Uncharacterized protein (SAP30BP) in Gallus gallus

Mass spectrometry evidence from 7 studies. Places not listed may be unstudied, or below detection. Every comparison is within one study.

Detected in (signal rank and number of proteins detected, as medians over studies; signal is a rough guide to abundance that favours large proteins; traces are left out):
- midbrain  no. 1100 of 5800 (1 study)
- bursa of Fabricius (Gallus gallus with Reticuloendotheliosis virus)  no. 1600 of 5600 (1 study)
- DT40 cells  no. 1900 of 6100 (1 study)
- liver  no. 1900 of 5300 (1 study)
- chondrogenic micromass culture  no. 2800 of 5900 (1 study)

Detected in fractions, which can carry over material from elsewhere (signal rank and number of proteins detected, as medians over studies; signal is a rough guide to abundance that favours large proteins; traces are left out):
- DT40 cells, chromatin  no. 1000 of 4200 (1 study)

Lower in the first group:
- day 15 vs day 1 of chondrogenic culture, in chondrogenic micromass cultures from chicken embryonic limb bud chondroprogenitor cells: 1.5-fold (n=3)
- day 6 vs day 1 of chondrogenic culture, in chondrogenic micromass cultures from chicken embryonic limb bud chondroprogenitor cells: 1.8-fold (n=3)

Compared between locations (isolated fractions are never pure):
- migrasomes (collagen) vs cell body, in Gallus gallus embryo cells: 1.6-fold lower (n=3)
- migrasomes (trypsin) vs cell body, in Gallus gallus embryo cells: 1.8-fold lower (n=2)